# Exosome proteins of human ZR-75 versus MCF7 breast cancer cells

This page compares exosomes from two estrogen receptor-positive human breast cancer lines: ZR-75, classed in the study as luminal B, and MCF7, classed as luminal A. Vesicles were collected from 96-hour conditioned medium with exosome-depleted serum and isolated by serial ultracentrifugation. Proteins were quantified by label-free SWATH mass spectrometry.

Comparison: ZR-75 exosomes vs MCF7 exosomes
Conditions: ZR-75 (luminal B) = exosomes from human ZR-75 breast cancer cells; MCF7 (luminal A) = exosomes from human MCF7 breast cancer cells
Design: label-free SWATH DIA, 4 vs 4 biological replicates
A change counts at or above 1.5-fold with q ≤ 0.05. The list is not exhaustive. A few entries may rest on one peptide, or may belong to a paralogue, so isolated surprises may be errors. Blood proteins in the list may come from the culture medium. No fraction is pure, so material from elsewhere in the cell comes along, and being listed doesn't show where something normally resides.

Of 345 proteins compared, 13 were higher and 11 lower in “ZR-75 (luminal B)” than in “MCF7 (luminal A)”.

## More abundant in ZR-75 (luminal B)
BST2 (Bone marrow stromal antigen 2) [Q10589] [21x, 4/4 agree, q=0.02]
S100A14 (Protein S100-A14) [Q9HCY8] [15x, 4/4 agree, q=0.0003]
S100A16 (Protein S100-A16) [Q96FQ6] [11x, 4/4 agree, q=0.002]
SLC7A5 (Large neutral amino acids transporter small subunit 1) [Q01650] [6.1x, 4/4 agree, q=0.02]
CTSD (Cathepsin D) [P07339] [5.5x, 4/4 agree, q=0.01]
CCT7 (T-complex protein 1 subunit eta) [Q99832] [5.2x, 4/4 agree, q=0.04]
PDIA3 (Protein disulfide-isomerase A3) [P30101] [5.1x, 4/4 agree, q=0.03]
PPIB (Peptidyl-prolyl cis-trans isomerase B) [P23284] [4.1x, 4/4 agree, q=0.04]
ANXA6 (Annexin A6) [P08133] [3.5x, 4/4 agree, q=0.02]
MVP (Major vault protein) [Q14764] [3.5x, 4/4 agree, q=0.05]
CCT8 (T-complex protein 1 subunit theta) [P50990] [3.4x, 4/4 agree, q=0.04]
SLC3A2 (Amino acid transporter heavy chain SLC3A2) [P08195] [3.1x, 4/4 agree, q=0.03]
EZR (Ezrin) [P15311] [2.8x, 4/4 agree, q=0.05]

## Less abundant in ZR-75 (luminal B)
BASP1 (Brain acid soluble protein 1) [P80723] [8.5x, 4/4 agree, q=0.02]
MUC5B (Mucin-5B) [Q9HC84] [7.2x, 4/4 agree, q=0.04]
GFRA1 (GDNF family receptor alpha-1) [P56159] [6.3x, 4/4 agree, q=0.02]
VPS37C (Vacuolar protein sorting-associated protein 37C) [A5D8V6] [5.2x, 4/4 agree, q=0.02]
NT5E (5'-nucleotidase) [P21589] [5.1x, 4/4 agree, q=0.02]
TPBG (Trophoblast glycoprotein) [Q13641] [4.7x, 4/4 agree, q=0.02]
RAP2C (Ras-related protein Rap-2c) [Q9Y3L5] [4.2x, 4/4 agree, q=0.02]
SDCBP (Syntenin-1) [O00560] [3.9x, 4/4 agree, q=0.05]
RAB11B (Ras-related protein Rab-11B) [Q15907] [3.5x, 4/4 agree, q=0.02]
MARCKSL1 (MARCKS-related protein) [P49006] [3.3x, 4/4 agree, q=0.04]
STXBP3 (Syntaxin-binding protein 3) [O00186] [3.3x, 4/4 agree, q=0.04]

BST2 (tetherin), S100A14 and S100A16 are higher in ZR-75 exosomes. BASP1, GFRA1, NT5E, TPBG and MUC5B are lower in ZR-75 exosomes than in MCF7 exosomes.